== Macaca fascicularis Ig-like domain-containing protein (EGM_02501) ==

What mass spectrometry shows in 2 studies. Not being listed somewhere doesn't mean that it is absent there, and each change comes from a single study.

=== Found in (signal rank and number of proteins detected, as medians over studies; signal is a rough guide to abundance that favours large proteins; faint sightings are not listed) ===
- liver — rank 120 of 4300 (1 study)
- spinal cord — rank 150 of 5200 (1 study)
- cerebral cortex — rank 1500 of 5300 (1 study)